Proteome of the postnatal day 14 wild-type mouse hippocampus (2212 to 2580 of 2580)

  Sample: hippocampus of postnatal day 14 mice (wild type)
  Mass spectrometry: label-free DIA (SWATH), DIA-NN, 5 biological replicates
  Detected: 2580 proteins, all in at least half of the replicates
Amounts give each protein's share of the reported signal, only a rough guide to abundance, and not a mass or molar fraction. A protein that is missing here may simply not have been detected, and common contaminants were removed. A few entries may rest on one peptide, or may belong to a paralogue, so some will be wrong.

2212. Sf3a2 Splicing factor 3A subunit 2 — 40 ppm
2213. Pcsk2 Neuroendocrine convertase 2 — 40 ppm
2214. Gabra5 Gamma-aminobutyric acid receptor subunit alpha-5 — 40 ppm
2215. Ddx42 ATP-dependent RNA helicase DDX42 — 40 ppm
2216. Tecpr1 Tectonin beta-propeller repeat-containing protein 1 — 40 ppm
2217. Csnk1g1/Csnk1g2/Csnk1g3 Casein kinase I isoform gamma-1 — 40 ppm
2218. Golga2 Golgin subfamily A member 2 — 40 ppm
2219. Comt Catechol O-methyltransferase — 40 ppm
2220. Srp72 Signal recognition particle subunit SRP72 — 40 ppm
2221. Birc6 Dual E2 ubiquitin-conjugating enzyme/E3 ubiquitin-protein ligase BIRC6 — 40 ppm
2222. Psme2 Proteasome activator complex subunit 2 — 40 ppm
2223. Agpat1 1-acyl-sn-glycerol-3-phosphate acyltransferase alpha — 40 ppm
2224. Fkbp4 Peptidyl-prolyl cis-trans isomerase FKBP4 — 40 ppm
2225. Ncstn Nicastrin — 40 ppm
2226. Uqcc1 Ubiquinol-cytochrome c reductase complex assembly factor 1 — 40 ppm
2227. Arl2 ADP-ribosylation factor-like protein 2 — 40 ppm
2228. Magi2 Membrane-associated guanylate kinase, WW and PDZ domain-containing protein 2 — 40 ppm
2229. Slc30a9 Proton-coupled zinc antiporter SLC30A9, mitochondrial — 39 ppm
2230. Srp54 Signal recognition particle subunit SRP54 — 39 ppm
2231. Mtmr9 Myotubularin-related protein 9 — 39 ppm
2232. Psmg1 Proteasome assembly chaperone 1 — 39 ppm
2233. Traf3 TNF receptor-associated factor 3 — 39 ppm
2234. Nagk N-acetyl-D-glucosamine kinase — 39 ppm
2235. Setd3 Actin-histidine N-methyltransferase — 39 ppm
2236. Lss Lanosterol synthase — 39 ppm
2237. Nedd4l E3 ubiquitin-protein ligase NEDD4-like — 39 ppm
2238. Rrbp1 Ribosome-binding protein 1 — 39 ppm
2239. Gaa Lysosomal alpha-glucosidase — 39 ppm
2240. Dpm1 Dolichol-phosphate mannosyltransferase subunit 1 — 39 ppm
2241. Me2 NAD-dependent malic enzyme, mitochondrial — 38 ppm
2242. Lztfl1 Leucine zipper transcription factor-like protein 1 — 38 ppm
2243. Arih1 E3 ubiquitin-protein ligase ARIH1 — 38 ppm
2244. Itga6 Integrin alpha-6 — 38 ppm
2245. Eef1e1 Eukaryotic translation elongation factor 1 epsilon-1 — 38 ppm
2246. Chmp6 Charged multivesicular body protein 6 — 38 ppm
2247. Ubfd1 Ubiquitin domain-containing protein UBFD1 — 38 ppm
2248. Gpcpd1 Glycerophosphocholine phosphodiesterase GPCPD1 — 38 ppm
2249. Eif3k Eukaryotic translation initiation factor 3 subunit K — 38 ppm
2250. Appl2 DCC-interacting protein 13-beta — 38 ppm, seen in 4 of 5
2251. Mccc2 Methylcrotonoyl-CoA carboxylase beta chain, mitochondrial — 38 ppm
2252. Arfgef1 Brefeldin A-inhibited guanine nucleotide-exchange protein 1 — 38 ppm
2253. Clip1 CAP-Gly domain-containing linker protein 1 — 38 ppm
2254. Dnajb1 DnaJ homolog subfamily B member 1 — 37 ppm
2255. Srrt Serrate RNA effector molecule homolog — 37 ppm
2256. Agrn Agrin — 37 ppm
2257. Slc2a3 Solute carrier family 2, facilitated glucose transporter member 3 — 37 ppm
2258. Asah1 Acid ceramidase — 37 ppm
2259. Cdc42bpa Serine/threonine-protein kinase MRCK alpha — 37 ppm
2260. Mrpl44 Large ribosomal subunit protein mL44 — 37 ppm
2261. Clic1 Chloride intracellular channel protein 1 — 37 ppm
2262. Scg3 Secretogranin-3 — 37 ppm
2263. Ranbp9 Ran-binding protein 9 — 37 ppm
2264. Timm29 Mitochondrial import inner membrane translocase subunit Tim29 — 36 ppm
2265. Eea1 Early endosome antigen 1 — 36 ppm
2266. Stim2 Stromal interaction molecule 2 — 36 ppm
2267. Fah Fumarylacetoacetase — 36 ppm
2268. Ap1s2 AP-1 complex subunit sigma-2 — 36 ppm
2269. Sorbs1 Sorbin and SH3 domain-containing protein 1 — 36 ppm
2270. Hip1r Huntingtin-interacting protein 1-related protein — 36 ppm
2271. Smarce1 SWI/SNF-related matrix-associated actin-dependent regulator of chromatin subfamily E member 1 — 36 ppm
2272. Rabl6 Rab-like protein 6 — 36 ppm
2273. Tmed5 Transmembrane emp24 domain-containing protein 5 — 36 ppm
2274. Ccs Copper chaperone for superoxide dismutase — 36 ppm
2275. Plcl1 Inactive phospholipase C-like protein 1 — 36 ppm
2276. Pak2 Serine/threonine-protein kinase PAK 2 — 36 ppm
2277. Ggct Gamma-glutamylcyclotransferase — 36 ppm
2278. Usp10 Ubiquitin carboxyl-terminal hydrolase 10 — 35 ppm
2279. Get4 Golgi to ER traffic protein 4 homolog — 35 ppm, seen in 4 of 5
2280. Itpr1 Inositol 1,4,5-trisphosphate-gated calcium channel ITPR1 — 35 ppm
2281. Gmds GDP-mannose 4,6 dehydratase — 35 ppm
2282. Mark1 Serine/threonine-protein kinase MARK1 — 35 ppm
2283. Tnpo1 Transportin-1 — 35 ppm
2284. Xpo5 Exportin-5 — 35 ppm
2285. Sf3b6 Splicing factor 3B subunit 6 — 35 ppm
2286. Lrrc73 Gm88 protein — 35 ppm
2287. Kif3a Kinesin-like protein KIF3A — 35 ppm
2288. Pon2 Serum paraoxonase/arylesterase 2 — 35 ppm
2289. Tsnax Translin-associated protein X — 35 ppm
2290. Ppp1r21 Protein phosphatase 1 regulatory subunit 21 — 35 ppm
2291. Myo1b Unconventional myosin-Ib — 35 ppm
2292. Mecp2 Methyl-CpG-binding protein 2 — 35 ppm
2293. Lyrm4 LYR motif-containing protein 4 — 34 ppm
2294. Trio Triple functional domain protein — 34 ppm
2295. C2cd2l Phospholipid transfer protein C2CD2L — 34 ppm, seen in 4 of 5
2296. Vac14 Protein VAC14 homolog — 34 ppm
2297. Snx16 Sorting nexin-16 — 34 ppm
2298. Tmeff1 Tomoregulin-1 — 34 ppm
2299. Cluh Clustered mitochondria protein homolog — 34 ppm, seen in 4 of 5
2300. Ttyh3 Protein tweety homolog 3 — 34 ppm
2301. Pdk1 [Pyruvate dehydrogenase (acetyl-transferring)] kinase isozyme 1, mitochondrial — 33 ppm
2302. Plcl2 Inactive phospholipase C-like protein 2 — 33 ppm
2303. Clpp ATP-dependent Clp protease proteolytic subunit, mitochondrial — 33 ppm
2304. Mpi Mannose-6-phosphate isomerase — 33 ppm
2305. Bcas2 Pre-mRNA-splicing factor SPF27 — 33 ppm, seen in 4 of 5
2306. Lamp2 Lysosome-associated membrane glycoprotein 2 — 33 ppm
2307. Gga3 ADP-ribosylation factor-binding protein GGA3 — 33 ppm
2308. Pkp4 Plakophilin-4 — 33 ppm
2309. Prkcd Protein kinase C delta type — 33 ppm
2310. Psme3 Proteasome activator complex subunit 3 — 33 ppm
2311. Asap2 Arf-GAP with SH3 domain, ANK repeat and PH domain-containing protein 2 — 33 ppm
2312. Ube3c Ubiquitin-protein ligase E3C — 33 ppm
2313. Gga1 ADP-ribosylation factor-binding protein GGA1 — 33 ppm, seen in 4 of 5
2314. Ranbp3 Ran-binding protein 3 — 33 ppm, seen in 4 of 5
2315. Ankfy1 Rabankyrin-5 — 33 ppm
2316. Epha7 Ephrin type-A receptor 7 — 32 ppm
2317. P2ry12 P2Y purinoceptor 12 — 32 ppm
2318. Ksr1 Kinase suppressor of Ras 1 — 32 ppm
2319. Olfm1 Noelin — 32 ppm
2320. Prp4k Serine/threonine-protein kinase PRP4 homolog — 32 ppm
2321. Cfap418 Cilia- and flagella-associated protein 418 — 32 ppm
2322. Hip1 Huntingtin-interacting protein 1 — 32 ppm
2323. Snx6/Snx32 Sorting nexin-6 — 32 ppm
2324. Ppp6r3 Serine/threonine-protein phosphatase 6 regulatory subunit 3 — 32 ppm
2325. Mrpl41 Large ribosomal subunit protein mL41 — 32 ppm
2326. Pmm2 Phosphomannomutase 2 — 32 ppm
2327. Mrps15 Small ribosomal subunit protein uS15m — 32 ppm
2328. Prmt8 Protein arginine N-methyltransferase 8 — 32 ppm
2329. Hsd17b8 (3R)-3-hydroxyacyl-CoA dehydrogenase — 32 ppm
2330. Lrrc8a Volume-regulated anion channel subunit LRRC8A — 31 ppm
2331. Tom1 Target of Myb1 membrane trafficking protein — 31 ppm
2332. Crybb1 Beta-crystallin B1 — 31 ppm
2333. Kpna4 Importin subunit alpha-3 — 31 ppm
2334. Exoc6 Exocyst complex component 6 — 31 ppm
2335. Arhgef12 Rho guanine nucleotide exchange factor 12 — 31 ppm
2336. Arhgap35 Rho GTPase-activating protein 35 — 31 ppm
2337. Otud6b Deubiquitinase OTUD6B — 31 ppm
2338. Pgm2 Phosphopentomutase — 31 ppm
2339. Gid8 Glucose-induced degradation protein 8 homolog — 30 ppm
2340. Mybbp1a Myb-binding protein 1A — 30 ppm
2341. Scd2 Stearoyl-CoA desaturase 2 — 30 ppm
2342. Aldh1l2 Mitochondrial 10-formyltetrahydrofolate dehydrogenase — 30 ppm
2343. Reln Reelin — 30 ppm
2344. Btbd8 BTB/POZ domain-containing protein 8 — 30 ppm
2345. Cdc5l Cell division cycle 5-like protein — 30 ppm
2346. Tanc2 Protein TANC2 — 30 ppm
2347. Trp53i11 Tumor protein p53-inducible protein 11 — 30 ppm
2348. Cbx5 Chromobox protein homolog 5 — 30 ppm
2349. Fbxo3 F-box only protein 3 — 30 ppm
2350. Cope Coatomer subunit epsilon — 30 ppm
2351. Islr2 Immunoglobulin superfamily containing leucine-rich repeat protein 2 — 30 ppm
2352. Skic8 Superkiller complex protein 8 — 30 ppm, seen in 4 of 5
2353. Sprn Shadow of prion protein — 29 ppm
2354. Cnot1 CCR4-NOT transcription complex subunit 1 — 29 ppm
2355. Aplp1 Amyloid beta precursor like protein 1 — 29 ppm, seen in 4 of 5
2356. Efr3b Protein EFR3 homolog B — 29 ppm
2357. Cad Multifunctional protein CAD — 29 ppm
2358. Osbpl6 Oxysterol-binding protein-related protein 6 — 29 ppm
2359. Ptpre Receptor-type tyrosine-protein phosphatase epsilon — 29 ppm
2360. Evl Ena/VASP-like protein — 29 ppm
2361. Stk39 STE20/SPS1-related proline-alanine-rich protein kinase — 29 ppm
2362. Fmnl1 Formin-like protein 1 — 29 ppm
2363. Amer2 APC membrane recruitment protein 2 — 29 ppm
2364. Ythdf3 YTH domain-containing family protein 3 — 29 ppm
2365. Mrpl38 Large ribosomal subunit protein mL38 — 29 ppm
2366. Echdc1 Ethylmalonyl-CoA decarboxylase — 29 ppm
2367. Acadsb Short/branched chain specific acyl-CoA dehydrogenase, mitochondrial — 29 ppm
2368. Pts 6-pyruvoyl tetrahydrobiopterin synthase — 29 ppm
2369. Nck2 Cytoplasmic protein NCK2 — 29 ppm
2370. Arhgap23 Rho GTPase-activating protein 23 — 28 ppm
2371. Camsap1 Calmodulin-regulated spectrin-associated protein 1 — 28 ppm
2372. Ptpn23 Tyrosine-protein phosphatase non-receptor type 23 — 28 ppm
2373. Scamp3 Secretory carrier-associated membrane protein 3 — 28 ppm
2374. Ass1 Argininosuccinate synthase — 28 ppm
2375. Iqsec3 IQ motif and SEC7 domain-containing protein 3 — 28 ppm
2376. Safb/Safb2 Scaffold attachment factor B1 — 28 ppm
2377. Gnb4 Guanine nucleotide-binding protein subunit beta-4 — 28 ppm
2378. Atp13a1 Endoplasmic reticulum transmembrane helix translocase — 28 ppm
2379. Srrm1 Serine/arginine repetitive matrix protein 1 — 28 ppm
2380. Actn2 Alpha-actinin-2 — 27 ppm
2381. Mrpl11 Large ribosomal subunit protein uL11m — 27 ppm
2382. Cox7a2l Cytochrome c oxidase subunit 7A2-like, mitochondrial — 27 ppm
2383. Gss Glutathione synthetase — 27 ppm
2384. Drg1 Developmentally-regulated GTP-binding protein 1 — 27 ppm
2385. Kcnq2 Potassium voltage-gated channel subfamily KQT member 2 — 27 ppm
2386. Brcc3 Lys-63-specific deubiquitinase BRCC36 — 27 ppm
2387. Usp46 Ubiquitin carboxyl-terminal hydrolase 46 — 27 ppm, seen in 4 of 5
2388. Aip AH receptor-interacting protein — 27 ppm
2389. Fubp3 Far upstream element (FUSE)-binding protein 3 — 27 ppm
2390. Lactb Serine beta-lactamase-like protein LACTB, mitochondrial — 27 ppm
2391. Vps11 Vacuolar protein sorting-associated protein 11 homolog — 27 ppm
2392. Mrpl39 Large ribosomal subunit protein mL39 — 27 ppm
2393. Nudt16 U8 snoRNA-decapping enzyme — 27 ppm
2394. Slc39a12 Zinc transporter ZIP12 — 27 ppm
2395. Lnpep Leucyl-cystinyl aminopeptidase — 27 ppm
2396. Memo1 Protein MEMO1 — 27 ppm
2397. Rfx5 DNA-binding protein Rfx5 — 26 ppm
2398. Zc3h7b Zinc finger CCCH type-containing 7B — 26 ppm
2399. Apeh Acylamino-acid-releasing enzyme — 26 ppm
2400. Mast2/Mast4/Mast1 Microtubule-associated serine/threonine-protein kinase 2 — 26 ppm
2401. Dock3 Dedicator of cytokinesis protein 3 — 26 ppm
2402. Vps53 Vacuolar protein sorting-associated protein 53 homolog — 26 ppm
2403. Urod Uroporphyrinogen decarboxylase — 26 ppm
2404. Smc3 Structural maintenance of chromosomes protein 3 — 26 ppm
2405. Atp2c1 Calcium-transporting ATPase type 2C member 1 — 26 ppm
2406. Pigt GPI-anchor transamidase component PIGT — 26 ppm
2407. Slc25a23 Mitochondrial adenyl nucleotide antiporter SLC25A23 — 26 ppm
2408. Rab11fip2 Rab11 family-interacting protein 2 — 26 ppm
2409. Tmem126b Complex I assembly factor TMEM126B, mitochondrial — 26 ppm
2410. Dnajc13 J domain-containing protein — 26 ppm
2411. Mrpl47 Large ribosomal subunit protein uL29m — 25 ppm, seen in 4 of 5
2412. Naa25 N-alpha-acetyltransferase 25, NatB auxiliary subunit — 25 ppm
2413. Llgl1 Lethal(2) giant larvae protein homolog 1 — 25 ppm
2414. Dhrs7 Dehydrogenase/reductase SDR family member 7 — 25 ppm
2415. Kctd8/Kctd12 BTB/POZ domain-containing protein KCTD8 — 25 ppm
2416. Ubtf Nucleolar transcription factor 1 — 25 ppm
2417. Pcdh19 Protocadherin-19 — 25 ppm
2418. Ddx19a ATP-dependent RNA helicase DDX19A — 25 ppm
2419. Arl6 ADP-ribosylation factor-like protein 6 — 25 ppm
2420. Fmnl2/Fmnl3 Formin-like protein 2 — 24 ppm
2421. Prr36 DUF4596 domain-containing protein — 24 ppm
2422. Ppp2r2c Serine/threonine-protein phosphatase 2A 55 kDa regulatory subunit B gamma isoform — 24 ppm
2423. Washc1 WASH complex subunit 1 — 24 ppm
2424. Calcoco1 Calcium-binding and coiled-coil domain-containing protein 1 — 24 ppm
2425. Pcdh7 Protocadherin 7 — 24 ppm
2426. Optn Optineurin — 24 ppm
2427. Sfr1 Swi5-dependent recombination DNA repair protein 1 homolog — 24 ppm
2428. Sorl1 Sortilin-related receptor — 24 ppm
2429. Mesd LRP chaperone MESD — 24 ppm, seen in 3 of 5
2430. Stau1 Double-stranded RNA-binding protein Staufen homolog 1 — 24 ppm
2431. Dlgap2 Disks large-associated protein 2 — 24 ppm
2432. Tmem38a Trimeric intracellular cation channel type A — 24 ppm
2433. Grik2 Glutamate receptor ionotropic, kainate 2 — 23 ppm
2434. Dgkz Diacylglycerol kinase zeta — 23 ppm, seen in 4 of 5
2435. Dgkg Diacylglycerol kinase gamma — 23 ppm
2436. Nadk2 NAD kinase 2, mitochondrial — 23 ppm
2437. Fgf12 Fibroblast growth factor 12 — 23 ppm
2438. Eif3m Eukaryotic translation initiation factor 3 subunit M — 23 ppm
2439. Gja1 Gap junction alpha-1 protein — 23 ppm
2440. Fam114a2 Protein FAM114A2 — 23 ppm
2441. Ftl1 Ferritin light chain 1 — 23 ppm
2442. Hcfc1 Host cell factor 1 — 23 ppm
2443. Ampd3 AMP deaminase 3 — 23 ppm
2444. Eif1b Eukaryotic translation initiation factor 1b — 23 ppm
2445. Pitpnm2 Membrane-associated phosphatidylinositol transfer protein 2 — 23 ppm
2446. Golph3 Golgi phosphoprotein 3 — 22 ppm
2447. Slc35f1 Solute carrier family 35 member F1 — 22 ppm
2448. Irgq Immunity-related GTPase family Q protein — 22 ppm
2449. Cdk5r2 Cyclin-dependent kinase 5 activator 2 — 22 ppm
2450. Numa1 Nuclear mitotic apparatus protein 1 — 22 ppm
2451. Slc25a20 Mitochondrial carnitine/acylcarnitine carrier protein — 22 ppm
2452. Serpinb9 SERPIN domain-containing protein — 22 ppm
2453. Mrps24 Small ribosomal subunit protein uS3m — 21 ppm
2454. Mpped1/Mpped2 Metallophosphoesterase domain-containing protein 1 — 21 ppm
2455. Gnpda2 Glucosamine-6-phosphate deaminase 2 — 21 ppm
2456. Pum1 Pumilio homolog 1 — 21 ppm
2457. Copg2 Coatomer subunit gamma-2 — 21 ppm
2458. Vps35l VPS35 endosomal protein-sorting factor-like — 21 ppm
2459. Gns N-acetylglucosamine-6-sulfatase — 21 ppm
2460. Prex1 Phosphatidylinositol 3,4,5-trisphosphate-dependent Rac exchanger 1 protein — 21 ppm
2461. Ostf1 Osteoclast-stimulating factor 1 — 21 ppm
2462. Igsf3 Immunoglobulin superfamily member 3 — 21 ppm
2463. Psmb7 Proteasome subunit beta type-7 — 21 ppm
2464. Zzef1 Zinc finger ZZ-type and EF-hand domain-containing protein 1 — 21 ppm
2465. Cdh9/Cdh10/Cdh6 Cadherin-9 — 21 ppm
2466. Nlgn1 Neuroligin-1 — 21 ppm
2467. Gigyf2 GRB10-interacting GYF protein 2 — 21 ppm, seen in 4 of 5
2468. Hspg2 Basement membrane-specific heparan sulfate proteoglycan core protein — 21 ppm, seen in 4 of 5
2469. Synrg Synergin gamma — 20 ppm
2470. Blvrb Flavin reductase (NADPH) — 20 ppm
2471. Arfgef2 Brefeldin A-inhibited guanine nucleotide-exchange protein 2 — 20 ppm
2472. Cnpy4 Protein canopy homolog 4 — 20 ppm
2473. Mdp1 Magnesium-dependent phosphatase 1 — 20 ppm
2474. Dgkq Diacylglycerol kinase theta — 20 ppm
2475. Arhgef11 Rho guanine nucleotide exchange factor (GEF) 11 — 20 ppm
2476. Flii Protein flightless-1 homolog — 19 ppm
2477. Zfyve27 Protrudin — 19 ppm, seen in 4 of 5
2478. Hikeshi Protein Hikeshi — 19 ppm
2479. Tbl2 Transducin beta-like protein 2 — 19 ppm
2480. Bcas3 BCAS3 microtubule associated cell migration factor — 19 ppm
2481. Eif1a/Eif1ax Eukaryotic translation initiation factor 1A — 19 ppm
2482. Ephb2 Ephrin type-B receptor 2 — 19 ppm
2483. Asap1 Arf-GAP with SH3 domain, ANK repeat and PH domain-containing protein 1 — 19 ppm
2484. Maip1 m-AAA protease-interacting protein 1, mitochondrial — 18 ppm
2485. Aplp2 Amyloid beta precursor like protein 2 — 18 ppm
2486. Cdan1 Codanin-1 — 18 ppm
2487. Zbtb45/Zbtb20 Zinc finger and BTB domain-containing protein 45 — 18 ppm, seen in 3 of 5
2488. Ppp6r2 Serine/threonine-protein phosphatase 6 regulatory subunit 2 — 17 ppm
2489. Hecw2 E3 ubiquitin-protein ligase HECW2 — 17 ppm
2490. Cpox Oxygen-dependent coproporphyrinogen-III oxidase, mitochondrial — 17 ppm, seen in 3 of 5
2491. Camsap2 Calmodulin-regulated spectrin-associated protein 2 — 17 ppm
2492. Prcc Papillary Renal Cell carcinoma (Translocation-associated) — 17 ppm
2493. Cnot10 CCR4-NOT transcription complex subunit 10 — 17 ppm
2494. Tusc2 Tumor suppressor candidate 2 — 16 ppm
2495. Vamp4 Vesicle-associated membrane protein 4 — 16 ppm
2496. Plxnb1 Plexin-B1 — 16 ppm
2497. Adgrb2 Adhesion G protein-coupled receptor B2 — 16 ppm
2498. Fam91a1 Protein FAM91A1 — 16 ppm
2499. Tapt1 Transmembrane anterior posterior transformation protein 1 — 16 ppm
2500. Smcr8 Guanine nucleotide exchange protein SMCR8 — 16 ppm, seen in 4 of 5
2501. Sptbn4 Spectrin beta chain — 16 ppm, seen in 4 of 5
2502. Mvk Mevalonate kinase — 16 ppm
2503. Arl15 ADP-ribosylation factor-like protein 15 — 16 ppm
2504. Rnf214 RING finger protein 214 — 15 ppm
2505. Sf3b1 Splicing factor 3B subunit 1 — 15 ppm
2506. Cers2 Ceramide synthase 2 — 15 ppm, seen in 3 of 5
2507. Exoc1 Exocyst complex component 1 — 15 ppm
2508. Anxa3 Annexin A3 — 15 ppm
2509. Tubg1/Tubg2 Tubulin gamma-1 chain — 15 ppm
2510. Dync2i2 Cytoplasmic dynein 2 intermediate chain 2 — 15 ppm
2511. Pik3c3 Phosphatidylinositol 3-kinase catalytic subunit type 3 — 15 ppm, seen in 3 of 5
2512. Sltm SAFB-like transcription modulator — 15 ppm
2513. Nos1 Nitric oxide synthase 1 — 15 ppm
2514. Grid1 Glutamate receptor ionotropic, delta-1 — 14 ppm
2515. Fam177a1 Protein FAM177A1 — 14 ppm
2516. Nup210 Nuclear pore membrane glycoprotein 210 — 14 ppm
2517. Irs2 Insulin receptor substrate 2 — 14 ppm
2518. Cntnap5c/Cntnap5b/Cntnap5a Contactin-associated protein like 5-3 — 14 ppm
2519. Clpb Mitochondrial disaggregase — 14 ppm
2520. Plxnc1 Plexin-C1 — 14 ppm
2521. Mfn1 Mitofusin-1 — 14 ppm, seen in 4 of 5
2522. Ppp6c Serine/threonine-protein phosphatase 6 catalytic subunit — 14 ppm
2523. Rcc1 Regulator of chromosome condensation — 14 ppm
2524. Dip2c DMAP-interaction domain-containing protein — 14 ppm
2525. Washc2 WASH complex subunit 2 — 14 ppm
2526. Tfcp2 Alpha-globin transcription factor CP2 — 14 ppm
2527. Gabrb1 Gamma-aminobutyric acid receptor subunit beta-1 — 14 ppm, seen in 4 of 5
2528. Spcs3 Signal peptidase complex subunit 3 — 14 ppm, seen in 4 of 5
2529. Apba2 Amyloid-beta A4 precursor protein-binding family A member 2 — 14 ppm, seen in 4 of 5
2530. Fkbp15 FK506-binding protein 15 — 13 ppm
2531. Tpr Nucleoprotein TPR — 13 ppm, seen in 4 of 5
2532. Ago1 Protein argonaute-1 — 13 ppm
2533. Tenm4 Teneurin-4 — 13 ppm
2534. Zc2hc1a Zinc finger C2HC domain-containing protein 1A — 13 ppm
2535. Hecw1 E3 ubiquitin-protein ligase HECW1 — 13 ppm, seen in 3 of 5
2536. Sdf4 45 kDa calcium-binding protein — 13 ppm
2537. Hspa14 Heat shock 70 kDa protein 14 — 13 ppm
2538. Rilpl1 RILP-like protein 1 — 13 ppm
2539. Hcn1 Potassium/sodium hyperpolarization-activated cyclic nucleotide-gated channel 1 — 13 ppm
2540. Clic6 Chloride intracellular channel protein 6 — 13 ppm, seen in 4 of 5
2541. Pgs1 CDP-diacylglycerol--glycerol-3-phosphate 3-phosphatidyltransferase, mitochondrial — 13 ppm
2542. Cyld Ubiquitin carboxyl-terminal hydrolase CYLD — 12 ppm
2543. Acbd5 Acyl-CoA-binding domain-containing protein 5 — 12 ppm, seen in 4 of 5
2544. Plcd1 1-phosphatidylinositol 4,5-bisphosphate phosphodiesterase delta-1 — 12 ppm, seen in 3 of 5
2545. Rpl29 Large ribosomal subunit protein eL29 — 12 ppm
2546. Adsl Adenylosuccinate lyase — 12 ppm, seen in 4 of 5
2547. Ccdc136 Coiled-coil domain-containing protein 136 — 12 ppm
2548. Ppm1f Protein phosphatase 1F — 12 ppm, seen in 4 of 5
2549. Apool MICOS complex subunit Mic27 — 12 ppm
2550. Pi4k2a Phosphatidylinositol 4-kinase type 2-alpha — 11 ppm, seen in 4 of 5
2551. Scamp2 Secretory carrier-associated membrane protein 2 — 11 ppm
2552. Prrc1 Protein PRRC1 — 11 ppm
2553. Mical2/Mical3 [F-actin]-monooxygenase MICAL2 — 11 ppm, seen in 3 of 5
2554. Gar1 H/ACA ribonucleoprotein complex subunit 1 — 11 ppm
2555. Rpl35 Large ribosomal subunit protein uL29 — 11 ppm
2556. Xrn2 5'-3' exoribonuclease 2 — 10 ppm
2557. Pdp1 [Pyruvate dehydrogenase [acetyl-transferring]]-phosphatase 1, mitochondrial — 10 ppm, seen in 4 of 5
2558. Trappc9 Trafficking protein particle complex subunit 9 — 10 ppm
2559. Syne1 Nesprin-1 — 9.8 ppm
2560. Ndufb9 NADH dehydrogenase [ubiquinone] 1 beta subcomplex subunit 9 — 9.1 ppm, seen in 4 of 5
2561. Fgf1 Fibroblast growth factor 1 — 9.1 ppm, seen in 4 of 5
2562. Spryd7 SPRY domain-containing protein 7 — 8.8 ppm
2563. Kpna1 Importin subunit alpha-5 — 8.7 ppm, seen in 3 of 5
2564. Cadps2 Calcium-dependent secretion activator 2 — 8.6 ppm, seen in 4 of 5
2565. Pym1 Partner of Y14 and mago — 8.6 ppm
2566. Atg5 Autophagy protein 5 — 7.9 ppm
2567. Pdlim5 PDZ and LIM domain protein 5 — 7.6 ppm
2568. Golga3 Golgin subfamily A member 3 — 7 ppm, seen in 3 of 5
2569. Macrod2 ADP-ribose glycohydrolase MACROD2 — 6.4 ppm
2570. Arhgap5 Rho GTPase-activating protein 5 — 5.5 ppm, seen in 3 of 5
2571. Eif2b2 Translation initiation factor eIF2B subunit beta — 5.3 ppm, seen in 3 of 5
2572. Acss1 Acetyl-coenzyme A synthetase 2-like, mitochondrial — 5 ppm
2573. Poldip3 Polymerase delta-interacting protein 3 — 4.8 ppm, seen in 3 of 5
2574. Ccdc85c Coiled-coil domain-containing protein 85C — 4.5 ppm
2575. Chgb Secretogranin-1 — 4 ppm, seen in 4 of 5
2576. Brinp2 BMP/retinoic acid-inducible neural-specific protein 2 — 3.6 ppm, seen in 4 of 5
2577. Dab1 Disabled homolog 1 — 2.9 ppm
2578. Tmem181a Transmembrane protein 181A — 2.4 ppm, seen in 4 of 5
2579. Rnf40/Rnf20 E3 ubiquitin-protein ligase BRE1B — 2 ppm
2580. Psd PH and SEC7 domain-containing protein 1 — 1.5 ppm